## Bromodomain and PHD finger-containing protein 3 (BRPF3), Homo sapiens [Q9ULD4]

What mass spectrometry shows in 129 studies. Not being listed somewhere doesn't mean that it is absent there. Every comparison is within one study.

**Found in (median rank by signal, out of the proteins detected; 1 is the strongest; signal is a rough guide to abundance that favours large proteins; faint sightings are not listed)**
mesenchymal stem cells | #1800 of 6800 (1 study)
HMC3 cells | #2600 of 8100 (2 studies, 1700 to 3500)
MO3.13 cells | #1400 of 2000 (1 study)
embryoid bodies | #2900 of 7200 (1 study)
Flp-In T-REx 293 cells | #3100 of 8300 (1 study)
iPSC-derived midbrain progenitor cells | #2800 of 6700 (1 study)
LM2 cells | #3100 of 7400 (1 study)
blastocyst | #2800 of 5800 (1 study)
thoracic aorta | #3100 of 6800 (1 study)
D283 Med cells | #3900 of 9600 (1 study)
iPSC-derived cardiac cells | #3400 of 6800 (1 study)
iPSC-derived cardiomyocytes | #3800 of 8600 (2 studies, 2500 to 5100)
induced pluripotent stem cells | #3700 of 7700 (6 studies, 3100 to 5300)
K562 cells | #3800 of 8200 (3 studies, 2700 to 4400)
stem cell-derived cerebral organoids | #3200 of 5600 (1 study)
cancer cell lines | #3700 of 7300 (1 study)
MDA-MB-468 cells | #4700 of 11000 (1 study)
THP-1 cells | #3300 of 5500 (2 studies, 3200 to 3500)
MEL202 R625G-DEG cells | #4000 of 7900 (1 study)
IMR-90 cells | #3900 of 7500 (1 study)
2-cell embryo | #3500 of 6100 (1 study)
HAP1 cells | #4100 of 7600 (3 studies, 3400 to 4700)
U2OS cells | #4300 of 8000 (3 studies, 2600 to 6500)
CD4+ T cells | #4300 of 7700 (2 studies, 4000 to 4600)
HT-29 cells | #4700 of 9100 (3 studies, 3800 to 6500)
MDA-MB-231 cells | #4400 of 8200 (6 studies, 1800 to 6200)
iPSC-derived neurons | #4300 of 7500 (2 studies, 3600 to 5100)
HepG2 cells | #4600 of 8200 (6 studies, 3300 to 6500)
Flp-In 293 cells | #4400 of 7700 (1 study)
fibroblasts | #4400 of 7600 (1 study)
germinal vesicle oocytes | #3900 of 6000 (1 study)
HEK293 cells | #4600 of 8100 (6 studies, 3800 to 6200)
HEK293T cells | #4500 of 7700 (12 studies, middle half 4100 to 5000)
MelJuSo cells | #4200 of 6700 (1 study)
RKO cells | #4300 of 7100 (2 studies, 3600 to 5000)
KM12 cells | #4200 of 6700 (1 study)
MAST109 cells | #4800 of 8700 (1 study)
Huh7 cells | #4700 of 7900 (6 studies, 2000 to 5400)
Huh7 cells (Homo sapiens with Severe acute respiratory syndrome coronavirus 2) | #4600 of 7600 (1 study)
OPM-2 cells | #4800 of 8100 (1 study)
Huh7 cells (Homo sapiens with MERS coronavirus) | #4400 of 6900 (1 study)
LS180 cells | #5600 of 11000 (1 study)
293T cells (Homo sapiens with Severe acute respiratory syndrome coronavirus 2) | #4700 of 7600 (1 study)
293T cells | #4700 of 7600 (1 study)
embryonic stem cells | #4600 of 7200 (3 studies, 4000 to 5300)
LP-1 cells | #5000 of 8100 (1 study)
MCF7 cells | #4600 of 6900 (5 studies, 2100 to 4900)
K029A cells | #4600 of 6600 (1 study)
induced neurons | #4900 of 7600 (1 study)
PANC-1 cells | #5300 of 8500 (2 studies, 5100 to 5400)
Mast97 cells | #5300 of 8700 (1 study)
NCI-H660 cells | #5600 of 9500 (1 study)
SK-MEL-28 cells | #6000 of 11000 (1 study)
HEK293 Flp-In cells | #5300 of 8400 (1 study)
iPSC-derived neural cells | #5300 of 8300 (1 study)
lymphoma cell lines | #5600 of 9100 (1 study)
T-REx-293 cells | #5600 of 8900 (1 study)
1321N1 cells | #6200 of 11000 (1 study)
HFFF-TERT fibroblasts (Homo sapiens with human cytomegalovirus) | #5100 of 7300 (1 study)
NCI-H929 cells | #5500 of 8500 (1 study)
RC-K8 cells | #5300 of 7800 (1 study)
LNCaP cells | #5600 of 8800 (1 study)
iPSC-derived dopaminergic neurons | #5700 of 8800 (1 study)
HT-1080 cells | #5600 of 8500 (2 studies, 5400 to 5800)
Merkel cell carcinoma xenograft tumor (Homo sapiens with Mus musculus) | #6300 of 11000 (1 study)
A375 cells | #5900 of 9000 (1 study)
trophectoderm-like cells | #5800 of 8600 (1 study)
HCT116 cells | #5900 of 8800 (4 studies, 5100 to 5900)
SH-SY5Y cells | #6000 of 9200 (2 studies, 5300 to 6600)
NALM-6 cells | #5700 of 8100 (1 study)
foreskin fibroblasts | #5900 of 9000 (1 study)
KCNR cells | #5900 of 8700 (1 study)

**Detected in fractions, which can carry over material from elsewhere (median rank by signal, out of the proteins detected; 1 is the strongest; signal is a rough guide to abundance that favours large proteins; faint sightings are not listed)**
HEK293 cells, chromatin | #780 of 4500 (1 study)
U2OS cells, chromatin | #780 of 3600 (2 studies, 700 to 860)
RPE1 cells, chromatin | #1300 of 4600 (1 study)

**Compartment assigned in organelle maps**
nucleus | NCI-H1568 cells, HEK293 cells, iNeurons
nucleus, including nucleolus | MCF7 cells
nucleus, including speckles | NCI-H322 cells

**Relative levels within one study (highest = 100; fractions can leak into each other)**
embryoid bodies 100, induced pluripotent stem cells 91, foreskin fibroblasts 29
fractions of neural stem cells: nucleus 100, whole 10, cytosol 5

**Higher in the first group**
osteogenic induction for 14 days vs growth medium (day 0), control shRNA cells — human ASC/TERT1 adipose-derived mesenchymal stem cells carrying a control shRNA vector — 1.7-fold (n=3)
chronic heat stress 39 °C for 1 day vs 37 °C, wild type — human HEK293T cells — 2.3-fold (n=3)
chronic heat stress 39 °C for 4 days vs 37 °C, wild type — human HEK293T cells — 1.7-fold (n=3)
MG132 (from 2 h after infection) vs no MG132, in vaccinia virus infection at 12 h — human HFFF-TERT fibroblasts — 1.6-fold (n=3)
day 14 of neuronal differentiation vs undifferentiated iPSCs — human KOLF2.1J iPSCs differentiated into neurons in culture — 4.2-fold (n=5)
day 21 of neuronal differentiation vs undifferentiated iPSCs — human KOLF2.1J iPSCs differentiated into neurons in culture — 4.3-fold (n=5)
day 7 of differentiation vs day 0 iPSCs — human Ff-I01 iPSCs differentiated into hepatocyte-like cells in 2D culture — 1.6-fold (n=3)
day 9 of differentiation vs day 0 iPSCs — human Ff-I01 iPSCs differentiated into hepatocyte-like cells in 2D culture — 1.6-fold (n=3)
day 11 of differentiation vs day 0 iPSCs — human Ff-I01 iPSCs differentiated into hepatocyte-like cells in 2D culture — 1.7-fold (n=3)
day 13 of differentiation vs day 0 iPSCs — human Ff-I01 iPSCs differentiated into hepatocyte-like cells in 2D culture — 1.7-fold (n=3)
large cell neuroendocrine carcinoma vs adenocarcinoma — early-stage non-small cell lung cancer tumours — 1.3-fold (n=10)
STARD7 shRNA knockdown vs control shRNA — human MCF7 breast cancer cells — 1.5-fold (n=3)
tamoxifen-resistant (TAMR) vs parental, both serum-starved and unstimulated — human MCF7 breast cancer cells — 1.6-fold (n=3)
100 nM carfilzomib (4 h) vs DMSO — human OPM2 multiple myeloma cells — 1.8-fold (n=3)
5 uM brequinar (24 h) vs DMSO — human PaTu-8902 pancreatic cancer cells — 1.3-fold (n=3)
5 uM brequinar (24 h) vs DMSO — human PaTu-8988T pancreatic cancer cells — 1.5-fold (n=3)
ERAP1 inhibitor compound 3 (10 µM, 6 days) vs DMSO control — human THP-1 leukemia cells — 1.7-fold (n=3)

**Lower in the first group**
SARS-CoV-2 infection (24 h) vs mock — human Calu-3 cells — 1.4-fold (n=3)
5 µM FRB44 vs untreated — patient-derived GNS166 glioma stem cells cultured as adherent neural stem cell cultures — 1.6-fold (n=4)
replicative senescent vs proliferative — NP-40-insoluble fraction of human IMR90 lung fibroblasts — 1.5-fold (n=4)
Ngn2-induced neurons (18 days) vs hiPSCs — human hiPSC-derived Ngn2-induced neurons vs human hiPSCs — 2.7-fold (n=2)
day 2 vs day 0 of neuronal differentiation — H9 human embryonic stem cells differentiating into induced neurons by NGN2 induction — 1.6-fold (n=2)
day 4 vs day 0 of neuronal differentiation — H9 human embryonic stem cells differentiating into induced neurons by NGN2 induction — 2-fold (n=2)
day 6 vs day 0 of neuronal differentiation — H9 human embryonic stem cells differentiating into induced neurons by NGN2 induction — 2.2-fold (n=2)
day 8 vs day 0 of neuronal differentiation — H9 human embryonic stem cells differentiating into induced neurons by NGN2 induction — 1.7-fold (n=2); this study has 2 more such comparisons
day 60 vs day 5 of maturation, wild type — human iPSC-derived cardiomyocytes — 3.3-fold (n=3)
day 60 vs day 5 of maturation, cTnC D65A mutant — human iPSC-derived cardiomyocytes — 2.8-fold (n=3)
iPSC-derived endothelial cells (day 21) vs undifferentiated iPSCs — human iPSC-derived endothelial cells vs human induced pluripotent stem cells — quantified only in iPSC (n=3)
day 17 of differentiation vs day 0 — human induced pluripotent stem cells differentiated into keratinocytes in culture — 1.7-fold (n=5)
compound T (48 h) vs DMSO — human LNCaP cells — 1.5-fold (n=3)
palbociclib (7 days) vs DMSO, in serum-containing medium — human MDA-MB-231 breast cancer cells — 1.5-fold (n=2)
palbociclib (7 days) vs DMSO, serum-free medium for the last 24 h — human MDA-MB-231 breast cancer cells — 1.3-fold (n=3)
WEHI-092 (10 µM, 24 h) vs DMSO — human MDA-MB-231 breast cancer cells — 1.6-fold (n=5)
WEHI-092 (24 h) vs DMSO — human MDA-MB-231 breast cancer cells — 1.6-fold (n=5)
RMC-7977 (168 h) vs DMSO — human PANC-1 pancreatic cancer cells — 1.7-fold (n=3)
500 nM brequinar (7 days) vs DMSO — human PaTu-8902 pancreatic cancer cells — 1.4-fold (n=3)
5 uM brequinar (7 days) vs DMSO — human PaTu-8902 pancreatic cancer cells — 2.1-fold (n=3)
hypoxia (1% O2, 24 h) vs normoxia (20% O2, 24 h) — primary proximal tubular epithelial cells cultured from human kidney — 1.8-fold (n=3)
FT671 vs DMSO, undifferentiated — human SH-SY5Y neuroblastoma cells — 2.2-fold (n=3)
differentiation for 10 days vs undifferentiated, wild type — human SH-SY5Y neuroblastoma cells — 2.2-fold (n=3)
MVA infection (12 h) vs mock-infected (12 h) — PMA-differentiated human THP-1 macrophages — 1.5-fold (n=2)
MVA infection with cytosine arabinoside (12 h) vs mock-infected (12 h) — PMA-differentiated human THP-1 macrophages — 1.5-fold (n=2)
100 mM ethanol for 48 h vs untreated — human VL-17A cells (HepG2 derivative overexpressing alcohol dehydrogenase and CYP2E1) — 1.8-fold (n=5)

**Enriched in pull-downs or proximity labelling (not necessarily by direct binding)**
ZBTB11-GFP pull-down vs GFP alone — anti-GFP chromatin pull-downs from human HEK293T cells with doxycycline-induced GFP-tagged protein — quantified only in ZBTB11-GFP (n=2)

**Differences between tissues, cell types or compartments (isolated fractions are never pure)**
nucleus vs cytosol, resting cells — Homo sapiens CD4+ T cells — 3.9-fold higher (n=3)
fibroblasts vs iPSCs — Homo sapiens — 3.1-fold lower (n=3)
nuclear fraction vs cytoplasmic fraction — Homo sapiens HEK293F cells — quantified only in nucleus input (n=4)
HT-29 cells vs iPSCs — Homo sapiens — 1.4-fold lower (n=3)
HUVECs vs iPSCs — Homo sapiens — quantified only in iPSC (n=3)
nucleus vs whole cell input — human neural stem cells — 8.1-fold higher (n=4)
nucleus vs cytosol — human neural stem cells — 21-fold higher (n=4)
RKO cells vs iPSCs — Homo sapiens — 1.4-fold lower (n=3)

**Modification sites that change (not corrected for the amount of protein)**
K442 acetylation (Q9ULD4): MS-275 (3 µM, 24 h) vs untreated — human HAP1 cells — 1.6-fold higher (n=3)
K89 acetylation (Q9ULD4): MS-275 (3 µM, 24 h) vs untreated — human HAP1 cells — 1.6-fold lower (n=3)
S17 phosphorylation (Q9ULD4): cisplatin for 24 h vs untreated, V5-CT45 cells — human OVCAR5 ovarian cancer cells — 1.9-fold higher (n=4)
S17 and/or S19 phosphorylation (Q9ULD4): okadaic acid vs untreated — human retinal pigment epithelial cells — 1.3-fold lower (n=3)
S19 phosphorylation (Q9ULD4): cisplatin for 24 h vs untreated, V5 control cells — human OVCAR5 ovarian cancer cells — 1.6-fold higher (n=4)
S19 phosphorylation (Q9ULD4): cisplatin for 24 h vs untreated, V5-CT45 cells — human OVCAR5 ovarian cancer cells — 2.6-fold higher (n=4)
S886 phosphorylation (Q9ULD4): 10% serum (10 min) vs untreated — human cardiac myocytes (HCM) in culture — 2.1-fold higher (n=4)
S900 phosphorylation (Q9ULD4): 10% serum (10 min) vs untreated — human cardiac myocytes (HCM) in culture — 8.6-fold higher (n=4)
S900 phosphorylation (Q9ULD4): 10% serum (10 min) vs untreated — human DLD-1 cells — 17-fold higher (n=4)
S900 phosphorylation (Q9ULD4): 10% serum (10 min) vs untreated — human ML-1 cells — 15-fold higher (n=4)
S900 phosphorylation (Q9ULD4): okadaic acid vs untreated — human retinal pigment epithelial cells — 1.5-fold higher (n=3)
S962 phosphorylation (Q9ULD4): cisplatin for 24 h vs untreated, V5-CT45 cells — human OVCAR5 ovarian cancer cells — 4.4-fold higher (n=4)
S965 phosphorylation (Q9ULD4): cisplatin for 24 h vs untreated, V5-CT45 cells — human OVCAR5 ovarian cancer cells — 4.4-fold higher (n=4)